Title: Chlorocebus sabaeus AIP – Peptidylprolyl isomerase

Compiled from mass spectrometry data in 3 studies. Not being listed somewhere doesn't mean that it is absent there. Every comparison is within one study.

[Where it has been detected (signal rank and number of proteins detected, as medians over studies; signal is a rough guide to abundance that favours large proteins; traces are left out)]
• Vero E6 cells — #710 of 5100 (2 studies, 680 to 740)
• Vero E6 cells (Chlorocebus sabaeus with Severe acute respiratory syndrome coronavirus 2) — #1100 of 5200 (2 studies, 720 to 1500)
• COS-7 cells — #2700 of 7900 (1 study)